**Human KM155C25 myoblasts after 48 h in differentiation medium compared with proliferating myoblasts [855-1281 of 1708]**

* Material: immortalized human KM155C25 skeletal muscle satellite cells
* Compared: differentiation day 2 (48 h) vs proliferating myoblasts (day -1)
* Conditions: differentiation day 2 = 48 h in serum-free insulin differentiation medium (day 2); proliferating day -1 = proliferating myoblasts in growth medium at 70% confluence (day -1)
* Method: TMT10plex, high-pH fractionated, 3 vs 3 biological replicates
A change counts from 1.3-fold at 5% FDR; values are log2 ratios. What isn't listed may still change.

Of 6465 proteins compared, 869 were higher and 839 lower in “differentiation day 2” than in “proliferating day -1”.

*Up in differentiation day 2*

| gene | protein id | log2 ratio | consistent replicates |
| --- | --- | --- | --- |
| MCCC1 | Q96RQ3 | +0.6 | 3/3 |
| COA4 | Q9NYJ1 | +0.6 | 3/3 |
| LAMP2 | P13473 | +0.6 | 3/3 |
| FECH | P22830 | +0.6 | 3/3 |
| GSTT1 | P30711 | +0.6 | 3/3 |
| MAPRE3 | Q9UPY8 | +0.6 | 3/3 |
| TAP2 | Q03519 | +0.6 | 3/3 |
| ACOT2 | P49753 | +0.6 | 3/3 |
| PCCA | P05165 | +0.6 | 3/3 |
| VMAC | Q2NL98 | +0.6 | 3/3 |
| AK2 | P54819 | +0.6 | 3/3 |
| PCDHB14 | Q9Y5E9 | +0.6 | 3/3 |
| PSME1 | Q06323 | +0.6 | 3/3 |
| GCDH | Q92947 | +0.6 | 3/3 |
| TPM3 | P06753 | +0.6 | 3/3 |
| SNX13 | Q9Y5W8 | +0.6 | 3/3 |
| MAN2B1 | O00754 | +0.6 | 3/3 |
| H1-4 | P10412 | +0.6 | 3/3 |
| STAT5A | P42229 | +0.6 | 3/3 |
| TMEM120A | Q9BXJ8 | +0.6 | 3/3 |
| SH2B2 | O14492 | +0.6 | 3/3 |
| POLB | P06746 | +0.6 | 3/3 |
| TMEM120B | A0PK00 | +0.6 | 3/3 |
| CROCC | Q5TZA2 | +0.6 | 3/3 |
| TXNRD2 | Q9NNW7 | +0.6 | 3/3 |
| NDUFB5 | O43674 | +0.6 | 3/3 |
| GNG10 | P50151 | +0.6 | 3/3 |
| ACSF3 | Q4G176 | +0.6 | 3/3 |
| MACF1 | Q9UPN3 | +0.6 | 3/3 |
| HDGFL3 | Q9Y3E1 | +0.6 | 3/3 |
| HADH | Q16836 | +0.6 | 3/3 |
| FHL3 | Q13643 | +0.6 | 3/3 |
| CRAT | P43155 | +0.6 | 3/3 |
| ATP5IF1 | Q9UII2 | +0.6 | 3/3 |
| ARMC9 | Q7Z3E5 | +0.6 | 3/3 |
| GGT5 | P36269 | +0.6 | 3/3 |
| GHITM | Q9H3K2 | +0.6 | 3/3 |
| CPS1 | P31327 | +0.6 | 3/3 |
| ERMP1 | Q7Z2K6 | +0.6 | 3/3 |
| ACAT1 | P24752 | +0.6 | 3/3 |
| HEXIM1 | O94992 | +0.6 | 3/3 |
| DCAF8 | Q5TAQ9 | +0.6 | 3/3 |
| RIOK3 | O14730 | +0.5 | 3/3 |
| HMGCL | P35914 | +0.5 | 3/3 |
| PCBD2 | Q9H0N5 | +0.5 | 3/3 |
| SPARC | P09486 | +0.5 | 3/3 |
| SETD7 | Q8WTS6 | +0.5 | 3/3 |
| GFER | P55789 | +0.5 | 3/3 |
| CST3 | P01034 | +0.5 | 3/3 |
| PHPT1 | Q9NRX4 | +0.5 | 3/3 |
| ARMCX3 | Q9UH62 | +0.5 | 3/3 |
| GAB1 | Q13480 | +0.5 | 3/3 |
| BCKDHB | P21953 | +0.5 | 3/3 |
| ACO2 | Q99798 | +0.5 | 3/3 |
| CARMIL1 | Q5VZK9 | +0.5 | 3/3 |
| ATP5PF | P18859 | +0.5 | 3/3 |
| CHMP1B | Q7LBR1 | +0.5 | 3/3 |
| CDC42EP2 | O14613 | +0.5 | 3/3 |
| PIEZO1 | Q92508 | +0.5 | 3/3 |
| PECR | Q9BY49 | +0.5 | 3/3 |
| EVL | Q9UI08 | +0.5 | 3/3 |
| C8orf82 | Q6P1X6 | +0.5 | 3/3 |
| SACS | Q9NZJ4 | +0.5 | 3/3 |
| ACADSB | P45954 | +0.5 | 3/3 |
| LMNA | P02545 | +0.5 | 3/3 |
| LAGE3 | Q14657 | +0.5 | 3/3 |
| NME3 | Q13232 | +0.5 | 3/3 |
| CCDC51 | Q96ER9 | +0.5 | 3/3 |
| EPHA4 | P54764 | +0.5 | 3/3 |
| ATP1A1 | P05023 | +0.5 | 3/3 |
| TAMM41 | Q96BW9 | +0.5 | 3/3 |
| BCL3 | P20749 | +0.5 | 3/3 |
| RAPSN | Q13702 | +0.5 | 3/3 |
| BDH2 | Q9BUT1 | +0.5 | 3/3 |
| PITX2 | Q99697 | +0.5 | 3/3 |
| ACOT13 | Q9NPJ3 | +0.5 | 3/3 |
| ASMTL | O95671 | +0.5 | 3/3 |
| GALNS | P34059 | +0.5 | 3/3 |
| HIP1 | O00291 | +0.5 | 3/3 |
| PLEKHF1 | Q96S99 | +0.5 | 3/3 |
| SLC9A9 | Q8IVB4 | +0.5 | 3/3 |
| UBXN6 | Q9BZV1 | +0.5 | 3/3 |
| EPHX1 | P07099 | +0.5 | 3/3 |
| SUSD5 | O60279 | +0.5 | 3/3 |
| ZSCAN18 | Q8TBC5 | +0.5 | 3/3 |
| WDR5 | P61964 | +0.5 | 3/3 |
| LAMB2 | P55268 | +0.5 | 3/3 |
| NISCH | Q9Y2I1 | +0.5 | 3/3 |
| BCL2L13 | Q9BXK5 | +0.5 | 3/3 |
| ACADM | P11310 | +0.5 | 3/3 |
| PDPR | Q8NCN5 | +0.5 | 3/3 |
| BRD3 | Q15059 | +0.5 | 3/3 |
| PRKAB2 | O43741 | +0.5 | 3/3 |
| ABTB2 | Q8N961 | +0.5 | 3/3 |
| SCD | O00767 | +0.5 | 3/3 |
| TAP1 | Q03518 | +0.5 | 3/3 |
| ACTC1 | P68032 | +0.5 | 3/3 |
| UQCRQ | O14949 | +0.5 | 3/3 |
| SCLY | Q96I15 | +0.5 | 3/3 |
| CGNL1 | Q0VF96 | +0.5 | 3/3 |
| DHTKD1 | Q96HY7 | +0.5 | 3/3 |
| ACOT11 | Q8WXI4 | +0.5 | 3/3 |
| TIMM44 | O43615 | +0.5 | 3/3 |
| MYOM2 | P54296 | +0.5 | 3/3 |
| TLN2 | Q9Y4G6 | +0.5 | 3/3 |
| NADK2 | Q4G0N4 | +0.5 | 3/3 |
| SEPTIN9 | Q9UHD8 | +0.5 | 3/3 |
| MTFMT | Q96DP5 | +0.5 | 3/3 |
| NDUFB11 | Q9NX14 | +0.5 | 3/3 |
| QKI | Q96PU8 | +0.5 | 3/3 |
| TMEM192 | Q8IY95 | +0.5 | 3/3 |
| DECR1 | Q16698 | +0.5 | 3/3 |
| ECI1 | P42126 | +0.5 | 3/3 |
| DIP2C | Q9Y2E4 | +0.5 | 3/3 |
| TBC1D17 | Q9HA65 | +0.5 | 3/3 |
| SAMHD1 | Q9Y3Z3 | +0.5 | 3/3 |
| ATP5PO | P48047 | +0.5 | 3/3 |
| NDUFC2 | O95298 | +0.5 | 3/3 |
| PLCD3 | Q8N3E9 | +0.5 | 3/3 |
| SCD5 | Q86SK9 | +0.5 | 3/3 |
| DOCK11 | Q5JSL3 | +0.5 | 3/3 |
| SLC25A25 | Q6KCM7 | +0.5 | 3/3 |
| PRPF40B | Q6NWY9 | +0.5 | 3/3 |
| CDH15 | P55291 | +0.5 | 3/3 |
| SLC25A11 | Q02978 | +0.5 | 3/3 |
| VDAC3 | Q9Y277 | +0.5 | 3/3 |
| PRDX2 | P32119 | +0.5 | 3/3 |
| NUCKS1 | Q9H1E3 | +0.5 | 3/3 |
| RBFOX2 | O43251 | +0.5 | 3/3 |
| GRHPR | Q9UBQ7 | +0.5 | 3/3 |
| PALMD | Q9NP74 | +0.5 | 3/3 |
| PTGR2 | Q8N8N7 | +0.5 | 3/3 |
| CMBL | Q96DG6 | +0.5 | 3/3 |
| ATP1B3 | P54709 | +0.5 | 3/3 |
| ANO6 | Q4KMQ2 | +0.5 | 3/3 |
| NCKAP5L | Q9HCH0 | +0.5 | 3/3 |
| HSD17B10 | Q99714 | +0.5 | 3/3 |
| MTX3 | Q5HYI7 | +0.5 | 3/3 |
| RPS6KA3 | P51812 | +0.5 | 3/3 |
| SYNGR2 | O43760 | +0.5 | 3/3 |
| CCDC9B | Q6ZUT6 | +0.5 | 3/3 |
| SUN2 | Q9UH99 | +0.5 | 3/3 |
| KLHL36 | Q8N4N3 | +0.5 | 3/3 |
| ETFA | P13804 | +0.5 | 3/3 |
| HEXB | P07686 | +0.5 | 3/3 |
| COX7C | P15954 | +0.5 | 3/3 |
| GSR | P00390 | +0.5 | 3/3 |
| CLTCL1 | P53675 | +0.5 | 3/3 |
| MPV17 | P39210 | +0.5 | 3/3 |
| THNSL1 | Q8IYQ7 | +0.5 | 3/3 |
| OSTM1 | Q86WC4 | +0.5 | 3/3 |
| ENDOG | Q14249 | +0.5 | 3/3 |
| PDLIM4 | P50479 | +0.5 | 3/3 |
| MLLT1 | Q03111 | +0.5 | 3/3 |
| OCIAD2 | Q56VL3 | +0.5 | 3/3 |
| HSPA1A | P0DMV8 | +0.5 | 3/3 |
| ACSL1 | P33121 | +0.5 | 3/3 |
| ARMCX2 | Q7L311 | +0.5 | 3/3 |
| LPCAT3 | Q6P1A2 | +0.5 | 3/3 |
| TST | Q16762 | +0.5 | 3/3 |
| NUBPL | Q8TB37 | +0.5 | 3/3 |
| ELAVL2 | Q12926 | +0.5 | 3/3 |
| NEIL2 | Q969S2 | +0.5 | 3/3 |
| NDUFA13 | Q9P0J0 | +0.5 | 3/3 |
| CDK5 | Q00535 | +0.5 | 3/3 |
| AFG3L2 | Q9Y4W6 | +0.5 | 3/3 |
| AUH | Q13825 | +0.5 | 3/3 |
| LARP6 | Q9BRS8 | +0.5 | 3/3 |
| SUCLA2 | Q9P2R7 | +0.5 | 3/3 |
| XPC | Q01831 | +0.5 | 3/3 |
| ZEB2 | O60315 | +0.5 | 3/3 |
| RDH13 | Q8NBN7 | +0.5 | 3/3 |
| SREBF1 | P36956 | +0.5 | 3/3 |
| NDUFS4 | O43181 | +0.5 | 3/3 |
| DYRK1A | Q13627 | +0.5 | 3/3 |
| COX6B1 | P14854 | +0.5 | 3/3 |
| PARP14 | Q460N5 | +0.5 | 3/3 |
| AGK | Q53H12 | +0.5 | 3/3 |
| HADHB | P55084 | +0.5 | 3/3 |
| PDXK | O00764 | +0.5 | 3/3 |
| PCMTD1 | Q96MG8 | +0.5 | 3/3 |
| ZBTB40 | Q9NUA8 | +0.5 | 3/3 |
| TOLLIP | Q9H0E2 | +0.5 | 3/3 |
| ARRB1 | P49407 | +0.5 | 3/3 |
| NMI | Q13287 | +0.5 | 3/3 |
| GTPBP3 | Q969Y2 | +0.5 | 3/3 |
| HINT3 | Q9NQE9 | +0.5 | 3/3 |
| SP4 | Q02446 | +0.5 | 3/3 |
| PRDX3 | P30048 | +0.5 | 3/3 |
| NNT | Q13423 | +0.5 | 3/3 |
| MYH7B | A7E2Y1 | +0.5 | 3/3 |
| RABL2B | Q9UNT1 | +0.5 | 3/3 |
| DLD | P09622 | +0.5 | 3/3 |
| NIPSNAP3A | Q9UFN0 | +0.5 | 3/3 |
| DTX3L | Q8TDB6 | +0.5 | 3/3 |
| TMEM134 | Q9H6X4 | +0.5 | 3/3 |
| SLC26A6 | Q9BXS9 | +0.5 | 3/3 |
| PEX5 | P50542 | +0.5 | 3/3 |
| LONP1 | P36776 | +0.5 | 3/3 |
| SUN1 | O94901 | +0.5 | 3/3 |
| SYNJ2BP | P57105 | +0.5 | 3/3 |
| NAXD | Q8IW45 | +0.5 | 3/3 |
| PPIC | P45877 | +0.5 | 3/3 |
| ACOT9 | Q9Y305 | +0.5 | 3/3 |
| ATP5F1A | P25705 | +0.5 | 3/3 |
| ZBTB10 | Q96DT7 | +0.5 | 3/3 |
| AS3MT | Q9HBK9 | +0.5 | 3/3 |
| EFHD2 | Q96C19 | +0.5 | 3/3 |
| NEMP1 | O14524 | +0.5 | 3/3 |
| NDUFA10 | O95299 | +0.5 | 3/3 |
| NDUFA5 | Q16718 | +0.5 | 3/3 |
| CYC1 | P08574 | +0.5 | 3/3 |
| NDUFC1 | O43677 | +0.5 | 3/3 |
| SSBP4 | Q9BWG4 | +0.5 | 3/3 |

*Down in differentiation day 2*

| gene | protein id | log2 ratio | consistent replicates |
| --- | --- | --- | --- |
| RPL38 | P63173 | -0.6 | 3/3 |
| DPP9 | Q86TI2 | -0.5 | 3/3 |
| COL12A1 | Q99715 | -0.5 | 3/3 |
| PTPN9 | P43378 | -0.5 | 3/3 |
| JPT2 | Q9H910 | -0.5 | 3/3 |
| ZFAND2B | Q8WV99 | -0.5 | 3/3 |
| ZFHX4 | Q86UP3 | -0.5 | 3/3 |
| PXN | P49023 | -0.5 | 3/3 |
| NIBAN2 | Q96TA1 | -0.5 | 3/3 |
| ATL3 | Q6DD88 | -0.5 | 3/3 |
| CASP4 | P49662 | -0.5 | 3/3 |
| BIRC2 | Q13490 | -0.5 | 3/3 |
| SLC39A14 | Q15043 | -0.5 | 3/3 |
| TRIM44 | Q96DX7 | -0.5 | 3/3 |
| TONSL | Q96HA7 | -0.5 | 3/3 |
| RGS17 | Q9UGC6 | -0.5 | 3/3 |
| FHIP2A | Q5W0V3 | -0.5 | 3/3 |
| CANT1 | Q8WVQ1 | -0.5 | 3/3 |
| BCL10 | O95999 | -0.5 | 3/3 |
| BAIAP2 | Q9UQB8 | -0.5 | 3/3 |
| SHC1 | P29353 | -0.5 | 3/3 |
| MEX3D | Q86XN8 | -0.5 | 3/3 |
| TPT1 | P13693 | -0.5 | 3/3 |
| RPL10 | P27635 | -0.5 | 3/3 |
| NEDD1 | Q8NHV4 | -0.5 | 3/3 |
| NAA40 | Q86UY6 | -0.5 | 3/3 |
| POLE3 | Q9NRF9 | -0.5 | 3/3 |
| TMEM165 | Q9HC07 | -0.5 | 3/3 |
| TTC4 | O95801 | -0.5 | 3/3 |
| GEMIN4 | P57678 | -0.5 | 3/3 |
| EFNB2 | P52799 | -0.5 | 3/3 |
| PALLD | Q8WX93 | -0.5 | 3/3 |
| CDK4 | P11802 | -0.5 | 3/3 |
| NRP2 | O60462 | -0.5 | 3/3 |
| RPL32 | P62910 | -0.5 | 3/3 |
| CLIC5 | Q9NZA1 | -0.5 | 3/3 |
| GOLM1 | Q8NBJ4 | -0.5 | 3/3 |
| RPL15 | P61313 | -0.5 | 3/3 |
| KATNAL1 | Q9BW62 | -0.5 | 3/3 |
| CCDC50 | Q8IVM0 | -0.5 | 3/3 |
| GPATCH11 | Q8N954 | -0.5 | 3/3 |
| NUDC | Q9Y266 | -0.5 | 3/3 |
| TTYH3 | Q9C0H2 | -0.5 | 3/3 |
| PAK4 | O96013 | -0.5 | 3/3 |
| BRD2 | P25440 | -0.5 | 3/3 |
| IMPDH2 | P12268 | -0.5 | 3/3 |
| SLC43A3 | Q8NBI5 | -0.5 | 3/3 |
| LIPA | P38571 | -0.5 | 3/3 |
| POLD2 | P49005 | -0.5 | 3/3 |
| PTP4A2 | Q12974 | -0.5 | 3/3 |
| FILIP1L | Q4L180 | -0.5 | 3/3 |
| GAK | O14976 | -0.5 | 3/3 |
| ANXA2 | P07355 | -0.5 | 3/3 |
| RPL6 | Q02878 | -0.5 | 3/3 |
| FRYL | O94915 | -0.5 | 3/3 |
| C14orf119 | Q9NWQ9 | -0.5 | 3/3 |
| CERS2 | Q96G23 | -0.5 | 3/3 |
| TM9SF3 | Q9HD45 | -0.5 | 3/3 |
| PARP4 | Q9UKK3 | -0.5 | 3/3 |
| RBM3 | P98179 | -0.5 | 3/3 |
| DHPS | P49366 | -0.5 | 3/3 |
| RPL4 | P36578 | -0.5 | 3/3 |
| CHTF18 | Q8WVB6 | -0.5 | 3/3 |
| COPE | O14579 | -0.5 | 3/3 |
| NUDCD3 | Q8IVD9 | -0.5 | 3/3 |
| MAPRE2 | Q15555 | -0.5 | 3/3 |
| OGFOD1 | Q8N543 | -0.5 | 3/3 |
| SH3BGRL3 | Q9H299 | -0.5 | 3/3 |
| FTH1 | P02794 | -0.5 | 3/3 |
| GALNT2 | Q10471 | -0.5 | 3/3 |
| RPL5 | P46777 | -0.5 | 3/3 |
| RPS29 | P62273 | -0.5 | 3/3 |
| DCK | P27707 | -0.5 | 3/3 |
| TMEM87B | Q96K49 | -0.5 | 3/3 |
| NEDD4 | P46934 | -0.5 | 3/3 |
| JMJD6 | Q6NYC1 | -0.5 | 3/3 |
| DSN1 | Q9H410 | -0.5 | 3/3 |
| UBAP2 | Q5T6F2 | -0.5 | 3/3 |
| IPO7 | O95373 | -0.5 | 3/3 |
| FAT1 | Q14517 | -0.5 | 3/3 |
| MOV10 | Q9HCE1 | -0.5 | 3/3 |
| TMEM214 | Q6NUQ4 | -0.5 | 3/3 |
| ARPC3 | O15145 | -0.5 | 3/3 |
| RPS13 | P62277 | -0.5 | 3/3 |
| RPS19 | P39019 | -0.5 | 3/3 |
| FRG1 | Q14331 | -0.5 | 3/3 |
| EIF4A1 | P60842 | -0.5 | 3/3 |
| MDC1 | Q14676 | -0.5 | 3/3 |
| RPL35 | P42766 | -0.5 | 3/3 |
| RPL8 | P62917 | -0.5 | 3/3 |
| KCTD9 | Q7L273 | -0.5 | 3/3 |
| RPS17 | P08708 | -0.5 | 3/3 |
| UHRF2 | Q96PU4 | -0.5 | 3/3 |
| CDK17 | Q00537 | -0.5 | 3/3 |
| TOE1 | Q96GM8 | -0.5 | 3/3 |
| AVL9 | Q8NBF6 | -0.5 | 3/3 |
| OSBPL11 | Q9BXB4 | -0.5 | 3/3 |
| FAM91A1 | Q658Y4 | -0.5 | 3/3 |
| PFKP | Q01813 | -0.5 | 3/3 |
| DOCK4 | Q8N1I0 | -0.5 | 3/3 |
| SERPINE2 | P07093 | -0.5 | 3/3 |
| TRIM56 | Q9BRZ2 | -0.5 | 3/3 |
| UCHL1 | P09936 | -0.5 | 3/3 |
| LAPTM4A | Q15012 | -0.5 | 3/3 |
| ATP13A3 | Q9H7F0 | -0.5 | 3/3 |
| FLII | Q13045 | -0.5 | 3/3 |
| ACTB | P60709 | -0.5 | 3/3 |
| MRC2 | Q9UBG0 | -0.5 | 3/3 |
| RPS9 | P46781 | -0.5 | 3/3 |
| RASA3 | Q14644 | -0.5 | 3/3 |
| SSR4 | P51571 | -0.5 | 3/3 |
| SZRD1 | Q7Z422 | -0.5 | 3/3 |
| SPIN1 | Q9Y657 | -0.5 | 3/3 |
| CEP192 | Q8TEP8 | -0.5 | 3/3 |
| CLEC11A | Q9Y240 | -0.5 | 3/3 |
| IMPDH1 | P20839 | -0.5 | 3/3 |
| G6PD | P11413 | -0.5 | 3/3 |
| RPL13 | P26373 | -0.5 | 3/3 |
| SCN5A | Q14524 | -0.5 | 3/3 |
| ALPL | P05186 | -0.5 | 3/3 |
| TWF1 | Q12792 | -0.5 | 3/3 |
| PTPN1 | P18031 | -0.5 | 3/3 |
| PAWR | Q96IZ0 | -0.5 | 3/3 |
| LRP10 | Q7Z4F1 | -0.5 | 3/3 |
| EXTL2 | Q9UBQ6 | -0.5 | 3/3 |
| NT5E | P21589 | -0.5 | 3/3 |
| RFC3 | P40938 | -0.5 | 3/3 |
| VANGL1 | Q8TAA9 | -0.5 | 3/3 |
| NDE1 | Q9NXR1 | -0.5 | 3/3 |
| STAU1 | O95793 | -0.5 | 3/3 |
| TUBA1C | Q9BQE3 | -0.5 | 3/3 |
| RAB1B | Q9H0U4 | -0.5 | 3/3 |
| ARFGAP3 | Q9NP61 | -0.5 | 3/3 |
| EZR | P15311 | -0.5 | 3/3 |
| RASSF8 | Q8NHQ8 | -0.5 | 3/3 |
| PSME3IP1 | Q9GZU8 | -0.5 | 3/3 |
| G3BP1 | Q13283 | -0.5 | 3/3 |
| CHRAC1 | Q9NRG0 | -0.5 | 3/3 |
| CLIC1 | O00299 | -0.5 | 3/3 |
| DDX21 | Q9NR30 | -0.5 | 3/3 |
| MICAL3 | Q7RTP6 | -0.5 | 3/3 |
| FGD4 | Q96M96 | -0.5 | 3/3 |
| RPL7A | P62424 | -0.5 | 3/3 |
| NOSIP | Q9Y314 | -0.5 | 3/3 |
| SLC35B2 | Q8TB61 | -0.5 | 3/3 |
| AUTS2 | Q8WXX7 | -0.5 | 3/3 |
| SDCBP | O00560 | -0.5 | 3/3 |
| USP10 | Q14694 | -0.5 | 3/3 |
| RPL36 | Q9Y3U8 | -0.5 | 3/3 |
| UBE2A | P49459 | -0.5 | 3/3 |
| CHST14 | Q8NCH0 | -0.5 | 3/3 |
| CNRIP1 | Q96F85 | -0.5 | 3/3 |
| MINPP1 | Q9UNW1 | -0.5 | 3/3 |
| HNRNPAB | Q99729 | -0.5 | 3/3 |
| FSTL1 | Q12841 | -0.5 | 3/3 |
| SEC61B | P60468 | -0.5 | 3/3 |
| TJP1 | Q07157 | -0.5 | 3/3 |
| TTI1 | O43156 | -0.5 | 3/3 |
| TRPM4 | Q8TD43 | -0.5 | 3/3 |
| HSPBP1 | Q9NZL4 | -0.5 | 3/3 |
| SLC39A1 | Q9NY26 | -0.5 | 3/3 |
| LPXN | O60711 | -0.5 | 3/3 |
| FNDC3A | Q9Y2H6 | -0.5 | 3/3 |
| COLGALT1 | Q8NBJ5 | -0.5 | 3/3 |
| NEK7 | Q8TDX7 | -0.5 | 3/3 |
| TWF2 | Q6IBS0 | -0.5 | 3/3 |
| CAVIN2 | O95810 | -0.5 | 3/3 |
| TRAM1 | Q15629 | -0.5 | 3/3 |
| RPL34 | P49207 | -0.5 | 3/3 |
| CEP41 | Q9BYV8 | -0.5 | 3/3 |
| TSPAN4 | O14817 | -0.5 | 3/3 |
| EXOSC8 | Q96B26 | -0.5 | 3/3 |
| ZNF217 | O75362 | -0.5 | 3/3 |
| ZPR1 | O75312 | -0.5 | 3/3 |
| KEAP1 | Q14145 | -0.5 | 3/3 |
| ADSS2 | P30520 | -0.5 | 3/3 |
| RPL27 | P61353 | -0.5 | 3/3 |
| ZYX | Q15942 | -0.5 | 3/3 |
| ELAC2 | Q9BQ52 | -0.5 | 3/3 |
| CFAP97 | Q9P2B7 | -0.5 | 3/3 |
| ACSL4 | O60488 | -0.5 | 3/3 |
| EIF1AD | Q8N9N8 | -0.5 | 3/3 |
| CBFB | Q13951 | -0.5 | 3/3 |
| TNFRSF10B | O14763 | -0.5 | 3/3 |
| SH3KBP1 | Q96B97 | -0.5 | 3/3 |
| SH3PXD2B | A1X283 | -0.5 | 3/3 |
| STXBP6 | Q8NFX7 | -0.5 | 3/3 |
| RBMS2 | Q15434 | -0.5 | 3/3 |
| STX12 | Q86Y82 | -0.5 | 3/3 |
| SMG9 | Q9H0W8 | -0.5 | 3/3 |
| MEAK7 | Q6P9B6 | -0.5 | 3/3 |
| RPL17 | P18621 | -0.5 | 3/3 |
| MAGED2 | Q9UNF1 | -0.5 | 3/3 |
| DNAJB12 | Q9NXW2 | -0.5 | 3/3 |
| RAB11FIP1 | Q6WKZ4 | -0.5 | 3/3 |
| RPS7 | P62081 | -0.5 | 3/3 |
| ADAM19 | Q9H013 | -0.5 | 3/3 |
| DUSP23 | Q9BVJ7 | -0.5 | 3/3 |
| TBCB | Q99426 | -0.5 | 3/3 |
| L3MBTL3 | Q96JM7 | -0.5 | 3/3 |
| WRAP53 | Q9BUR4 | -0.4 | 3/3 |
| ORMDL2 | Q53FV1 | -0.4 | 3/3 |
| LRP1 | Q07954 | -0.4 | 3/3 |
| RACK1 | P63244 | -0.4 | 3/3 |
| MKLN1 | Q9UL63 | -0.4 | 3/3 |
| ENSA | O43768 | -0.4 | 3/3 |
| EEF2 | P13639 | -0.4 | 3/3 |
| REEP3 | Q6NUK4 | -0.4 | 3/3 |
| PTPN12 | Q05209 | -0.4 | 3/3 |
| FBXO7 | Q9Y3I1 | -0.4 | 3/3 |
| RPL19 | P84098 | -0.4 | 3/3 |
| YWHAH | Q04917 | -0.4 | 3/3 |
| SGPP1 | Q9BX95 | -0.4 | 3/3 |